## MATH domain-containing protein (At4g00780), Arabidopsis thaliana

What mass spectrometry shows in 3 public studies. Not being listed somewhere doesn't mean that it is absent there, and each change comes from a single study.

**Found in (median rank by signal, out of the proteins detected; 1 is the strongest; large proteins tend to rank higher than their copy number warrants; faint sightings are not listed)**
seedling	rank 3600 of 6100 (1 study)

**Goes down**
nitrogen starvation vs control with nitrogen [Arabidopsis thaliana Col-0 plants]: quantified only in control (n=4)
nitrogen starvation vs control with nitrogen, in atg5 knockout [Arabidopsis thaliana plants]: quantified only in atg5 control (n=4)
nitrogen starvation vs control with nitrogen, in atg7 knockout [Arabidopsis thaliana plants]: quantified only in atg7 control (n=4)
nitrogen starvation vs control with nitrogen, in atg8 nine-gene mutant [Arabidopsis thaliana plants]: quantified only in atg8 control (n=4)

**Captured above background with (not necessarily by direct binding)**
GFP-FREE1 pull-down vs GFP alone [anti-GFP pull-downs from Arabidopsis thaliana seedlings]: quantified only in GFP-FREE1 (n=3)